Title: VIT_07s0005g01650 (Nodal modulator 1) in Vitis vinifera [D7U2J9]

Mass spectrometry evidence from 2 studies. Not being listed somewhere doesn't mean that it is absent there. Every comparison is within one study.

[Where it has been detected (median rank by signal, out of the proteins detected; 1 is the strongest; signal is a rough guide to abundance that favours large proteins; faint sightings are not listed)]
* young leaf (Vitis vinifera with Grapevine red blotch virus) | no. 1400 of 2400 (1 study)
* young leaf | no. 1400 of 2400 (1 study)
* leaf petiole (Vitis vinifera with Grapevine red blotch virus) | no. 1900 of 4000 (1 study)
* leaf (Vitis vinifera with Grapevine red blotch virus) | no. 1800 of 3000 (1 study)
* leaf | no. 1800 of 2900 (1 study)
* leaf petiole | no. 2200 of 3900 (1 study)

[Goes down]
* berry mesocarp of Niagara Rosada grapevine | post-veraison vs pre-veraison | quantified only in Pre-veraison (n=3)